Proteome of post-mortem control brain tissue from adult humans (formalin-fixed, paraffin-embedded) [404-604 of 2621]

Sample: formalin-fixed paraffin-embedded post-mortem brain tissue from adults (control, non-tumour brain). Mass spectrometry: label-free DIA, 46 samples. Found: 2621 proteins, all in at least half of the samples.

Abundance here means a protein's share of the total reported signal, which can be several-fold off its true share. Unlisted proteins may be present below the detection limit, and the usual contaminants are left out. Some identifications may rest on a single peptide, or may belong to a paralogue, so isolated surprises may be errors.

Cytochrome b-c1 complex subunit 7 (UQCRB): 0.027%, found in 45 of 46; Phospholysine phosphohistidine inorganic pyrophosphate phosphatase (LHPP): 0.027%; Sorbitol dehydrogenase (SORD): 0.027%; Carbonic anhydrase 1 (CA1): 0.027%; Fibrinogen alpha chain (FGA): 0.027%; Cadherin-13 (CDH13): 0.027%, found in 44 of 46; Protein NDRG1 (NDRG1): 0.026%; AP-2 complex subunit alpha-1 (AP2A1): 0.026%; Heat shock 70 kDa protein 4L (HSPA4L): 0.026%; Poly(rC)-binding protein 2 (PCBP2): 0.026%; GTP-binding nuclear protein Ran (RAN): 0.026%; Transgelin-3 (TAGLN3): 0.026%; Superoxide dismutase [Mn], mitochondrial (SOD2): 0.026%; AP-2 complex subunit mu (AP2M1): 0.026%, found in 44 of 46; Disks large homolog 4 (DLG4): 0.026%; Heat shock protein HSP 90-beta (HSP90AB1): 0.026%; Proteasome subunit alpha type-5 (PSMA5): 0.025%; Splicing regulator ARVCF (ARVCF): 0.025%, found in 40 of 46; Neuronal cell adhesion molecule (NRCAM): 0.025%.
Succinyl-CoA:3-ketoacid coenzyme A transferase 1, mitochondrial (OXCT1): 0.025%; Ras-related protein Rab-7a (RAB7A): 0.025%; Glutathione S-transferase P (GSTP1): 0.025%; Synaptophysin-like protein 1 (SYPL1): 0.025%; Guanine deaminase (GDA): 0.025%, found in 45 of 46; NAD(P) transhydrogenase, mitochondrial (NNT): 0.025%; Methionine adenosyltransferase 2 subunit beta (MAT2B): 0.025%; Fibrinogen beta chain (FGB): 0.025%; Collagen alpha-2(IV) chain (COL4A2): 0.025%; Adapter SH3BGRL (SH3BGRL): 0.025%; Catenin beta-1 (CTNNB1): 0.025%; Large ribosomal subunit protein uL15 (RPL27A): 0.025%; ELL-associated factor 2 (EAF2): 0.025%, found in 35 of 46; S-adenosylmethionine synthase isoform type-2 (MAT2A): 0.024%; Fibrinogen gamma chain (FGG): 0.024%; Protein tweety homolog 1 (TTYH1): 0.024%; Succinate--CoA ligase [ADP-forming] subunit beta, mitochondrial (SUCLA2): 0.024%; TOM1-like protein 2 (TOM1L2): 0.024%, found in 45 of 46; Ubiquitin carboxyl-terminal hydrolase 14 (USP14): 0.024%, found in 45 of 46.
Cytoplasmic FMR1-interacting protein 2 (CYFIP2): 0.024%, found in 45 of 46; Putative hydrolase DDAH2 (DDAH2): 0.024%; Glutaminase kidney isoform, mitochondrial (GLS): 0.024%; T-complex protein 1 subunit beta (CCT2): 0.024%; Amine oxidase [flavin-containing] B (MAOB): 0.024%; Dihydropyrimidinase-related protein 4 (DPYSL4): 0.024%; Clusterin (CLU): 0.024%; Ras-related C3 botulinum toxin substrate 1 (RAC1): 0.024%; Phosphoacetylglucosamine mutase (PGM3): 0.024%, found in 44 of 46; Protein phosphatase 1 regulatory subunit 7 (PPP1R7): 0.024%; Annexin A2 (ANXA2): 0.024%; Neuroligin-2 (NLGN2): 0.024%, found in 42 of 46; Cell adhesion molecule 2 (CADM2): 0.024%; 6-phosphogluconate dehydrogenase, decarboxylating (PGD): 0.023%; Lamin-B2 (LMNB2): 0.023%; Ras-related protein Rab-2A (RAB2A): 0.023%, found in 45 of 46; PHD finger protein 24 (PHF24): 0.023%, found in 45 of 46; WD repeat-containing protein 1 (WDR1): 0.023%; NADH dehydrogenase [ubiquinone] 1 beta subcomplex subunit 1 (NDUFB1): 0.023%, found in 43 of 46.
Actin-related protein 2/3 complex subunit 4 (ARPC4): 0.023%; Actin-related protein 2/3 complex subunit 1A (ARPC1A): 0.023%; Auxilin (DNAJC6): 0.023%; Septin-9 (SEPTIN9): 0.023%; Small VCP/p97-interacting protein (SVIP): 0.023%; Immunoglobulin heavy constant alpha 1 (IGHA1): 0.023%, found in 43 of 46; Band 4.1-like protein 1 (EPB41L1): 0.023%; Histone H1.0 (H1-0): 0.023%; ATP-dependent 6-phosphofructokinase, muscle type (PFKM): 0.023%, found in 44 of 46; Apolipoprotein D (APOD): 0.023%; Protein kinase C gamma type (PRKCG): 0.023%; Ubiquitin-conjugating enzyme E2 variant 2 (UBE2V2): 0.022%; Glyoxylate reductase/hydroxypyruvate reductase (GRHPR): 0.022%; Microtubule-associated protein 4 (MAP4): 0.022%; CD44 antigen (CD44): 0.022%; NADH dehydrogenase [ubiquinone] 1 beta subcomplex subunit 8, mitochondrial (NDUFB8): 0.022%; T-complex protein 1 subunit zeta (CCT6A): 0.022%; Ras-related protein Rab-3D (RAB3D): 0.022%, found in 45 of 46; Band 4.1-like protein 2 (EPB41L2): 0.022%.
Adhesion G protein-coupled receptor B1 (ADGRB1): 0.022%; Transcriptional activator protein Pur-alpha (PURA): 0.022%; Small ribosomal subunit protein eS19 (RPS19): 0.022%; Neutral alpha-glucosidase AB (GANAB): 0.022%; Serine/threonine-protein phosphatase 2B catalytic subunit beta isoform (PPP3CB): 0.022%; Lymphocyte antigen 6H (LY6H): 0.022%; Endophilin-B2 (SH3GLB2): 0.021%; Unconventional myosin-Id (MYO1D): 0.021%; Calnexin (CANX): 0.021%; mRNA turnover protein 4 homolog (MRTO4): 0.021%, found in 44 of 46; Electrogenic aspartate/glutamate antiporter SLC25A12, mitochondrial (SLC25A12): 0.021%; Vesicle-trafficking protein SEC22b (SEC22B): 0.021%, found in 45 of 46; Large ribosomal subunit protein eL18 (RPL18): 0.021%; Dynamin-like GTPase OPA1, mitochondrial (OPA1): 0.021%; Flotillin-2 (FLOT2): 0.021%; Elongation factor 1-delta (EEF1D): 0.021%; Noelin (OLFM1): 0.021%, found in 31 of 46; Fatty acid synthase (FASN): 0.021%; Glycogen phosphorylase, muscle form (PYGM): 0.021%.
Ethanolamine-phosphate cytidylyltransferase (PCYT2): 0.021%; Plasma membrane calcium-transporting ATPase 4 (ATP2B4): 0.021%; Transaldolase (TALDO1): 0.02%; MAGUK p55 subfamily member 2 (MPP2): 0.02%; Moesin (MSN): 0.02%; Lethal(2) giant larvae protein homolog 1 (LLGL1): 0.02%; Ubiquitin-conjugating enzyme E2 variant 1 (UBE2V1): 0.02%; Myotrophin (MTPN): 0.02%, found in 43 of 46; Peptidyl-prolyl cis-trans isomerase B (PPIB): 0.02%, found in 44 of 46; Amine oxidase [flavin-containing] A (MAOA): 0.02%; PRA1 family protein 2 (PRAF2): 0.02%; Serine/arginine-rich splicing factor 1 (SRSF1): 0.02%; Tripeptidyl-peptidase 1 (TPP1): 0.019%, found in 42 of 46; Oxidation resistance protein 1 (OXR1): 0.019%; Serotransferrin (TF): 0.019%; CB1 cannabinoid receptor-interacting protein 1 (CNRIP1): 0.019%; Elongation factor 1-gamma (EEF1G): 0.019%; Flotillin-1 (FLOT1): 0.019%; Protein RUFY3 (RUFY3): 0.019%.
T-complex protein 1 subunit delta (CCT4): 0.019%; Large ribosomal subunit protein uL30 (RPL7): 0.019%; Mitogen-activated protein kinase 3 (MAPK3): 0.019%; Carnosine synthase 1 (CARNS1): 0.019%; Protein CutA (CUTA): 0.019%, found in 38 of 46; Proteasome subunit alpha type-1 (PSMA1): 0.019%, found in 44 of 46; Neuronal-specific septin-3 (SEPTIN3): 0.018%, found in 45 of 46; Opalin (OPALIN): 0.018%, found in 35 of 46; Tubulin-specific chaperone A (TBCA): 0.018%; Sideroflexin-3 (SFXN3): 0.018%; Cytochrome c oxidase subunit NDUFA4 (NDUFA4): 0.018%, found in 45 of 46; Cytochrome b-c1 complex subunit 8 (UQCRQ): 0.018%, found in 42 of 46; Adenylate kinase isoenzyme 1 (AK1): 0.018%; Transgelin-2 (TAGLN2): 0.018%; Myosin light polypeptide 6 (MYL6): 0.018%; Large ribosomal subunit protein uL11 (RPL12): 0.018%, found in 45 of 46; Adipocyte plasma membrane-associated protein (APMAP): 0.018%; Adenosylhomocysteinase (AHCY): 0.018%; Large ribosomal subunit protein eL6 (RPL6): 0.018%.
Trifunctional enzyme subunit alpha, mitochondrial (HADHA): 0.018%; EF-hand domain-containing protein D2 (EFHD2): 0.018%; Mitochondrial import receptor subunit TOM70 (TOMM70): 0.018%; Protein lin-7 homolog C (LIN7C): 0.018%; 2-oxoglutarate dehydrogenase-like, mitochondrial (OGDHL): 0.018%; Saccharopine dehydrogenase-like oxidoreductase (SCCPDH): 0.018%; ADP-ribosylation factor 4 (ARF4): 0.018%; MICOS complex subunit MIC26 (APOO): 0.018%, found in 45 of 46; Cytosol aminopeptidase (LAP3): 0.018%; Spectrin beta chain, non-erythrocytic 2 (SPTBN2): 0.017%; Catalase (CAT): 0.017%; Cytoplasmic dynein 1 intermediate chain 2 (DYNC1I2): 0.017%, found in 45 of 46; 2-oxoglutarate dehydrogenase complex component E1 (OGDH): 0.017%; CD59 glycoprotein (CD59): 0.017%, found in 44 of 46; Solute carrier family 2, facilitated glucose transporter member 1 (SLC2A1): 0.017%; Protein MAL2 (MAL2): 0.017%, found in 45 of 46; Serine/threonine-protein phosphatase PP1-beta catalytic subunit (PPP1CB): 0.017%; Putative ATP-dependent RNA helicase DHX57 (DHX57): 0.017%, found in 43 of 46; SWI/SNF complex subunit SMARCC2 (SMARCC2): 0.017%, found in 37 of 46.
Phenylalanine--tRNA ligase beta subunit (FARSB): 0.017%; NADH dehydrogenase [ubiquinone] iron-sulfur protein 7, mitochondrial (NDUFS7): 0.017%; Neural cell adhesion molecule L1-like protein (CHL1): 0.017%; NADH dehydrogenase [ubiquinone] 1 alpha subcomplex subunit 9, mitochondrial (NDUFA9): 0.017%, found in 45 of 46; Ras-related protein Rab-14 (RAB14): 0.017%; Cell division control protein 42 homolog (CDC42): 0.017%, found in 45 of 46; Anillin (ANLN): 0.017%; Nucleophosmin (NPM1): 0.017%, found in 34 of 46; Transforming protein RhoA (RHOA): 0.017%, found in 45 of 46; Gamma-glutamylcyclotransferase (GGCT): 0.017%, found in 43 of 46; Protein TANC1 (TANC1): 0.017%, found in 45 of 46; Neuroblast differentiation-associated protein AHNAK (AHNAK): 0.017%; Ubiquitin carboxyl-terminal hydrolase 5 (USP5): 0.016%; ATP synthase F(1) complex subunit gamma, mitochondrial (ATP5F1C): 0.016%, found in 44 of 46; V-type proton ATPase subunit D (ATP6V1D): 0.016%; 3-ketoacyl-CoA thiolase, mitochondrial (ACAA2): 0.016%; Large ribosomal subunit protein eL19 (RPL19): 0.016%; Prefoldin subunit 2 (PFDN2): 0.016%; Large ribosomal subunit protein eL31 (RPL31): 0.016%.
Peptidyl-prolyl cis-trans isomerase FKBP1A (FKBP1A): 0.016%, found in 44 of 46; Dual specificity calcium/calmodulin-dependent 3',5'-cyclic nucleotide phosphodiesterase 1C (PDE1C): 0.016%, found in 39 of 46; Plasma membrane calcium-transporting ATPase 2 (ATP2B2): 0.016%; Glucosidase 2 subunit beta (PRKCSH): 0.016%; AP2-associated protein kinase 1 (AAK1): 0.016%; Excitatory amino acid transporter 1 (SLC1A3): 0.016%, found in 42 of 46; Cytoplasmic dynein 1 intermediate chain 1 (DYNC1I1): 0.016%; Calretinin (CALB2): 0.016%, found in 44 of 46; NADH dehydrogenase [ubiquinone] flavoprotein 1, mitochondrial (NDUFV1): 0.016%; Calpain-1 catalytic subunit (CAPN1): 0.016%; Large ribosomal subunit protein eL22 (RPL22): 0.016%; Small ribosomal subunit protein uS3 (RPS3): 0.016%; Actin-binding LIM protein 2 (ABLIM2): 0.016%, found in 43 of 46; Secretogranin-1 (CHGB): 0.016%, found in 44 of 46; Splicing factor, proline- and glutamine-rich (SFPQ): 0.016%, found in 43 of 46; Tyrosine-protein phosphatase non-receptor type substrate 1 (SIRPA): 0.016%, found in 42 of 46; Syntaxin-7 (STX7): 0.016%; 3-mercaptopyruvate sulfurtransferase (MPST): 0.016%; Limbic system-associated membrane protein (LSAMP): 0.016%, found in 45 of 46.
Endonuclease domain-containing 1 protein (ENDOD1): 0.015%; Tenascin (TNC): 0.015%; Heterogeneous nuclear ribonucleoprotein M (HNRNPM): 0.015%; Glucose 1,6-bisphosphate synthase (PGM2L1): 0.015%; Protein lin-7 homolog A (LIN7A): 0.015%, found in 41 of 46; Methylglutaconyl-CoA hydratase, mitochondrial (AUH): 0.015%; Fibroblast growth factor 1 (FGF1): 0.015%; NADH-cytochrome b5 reductase 3 (CYB5R3): 0.015%, found in 45 of 46; Alpha-ketoglutarate dehydrogenase component 4 (KGD4): 0.015%; Cytochrome c1, heme protein, mitochondrial (CYC1): 0.015%, found in 39 of 46; Rho-related GTP-binding protein RhoG (RHOG): 0.015%, found in 45 of 46.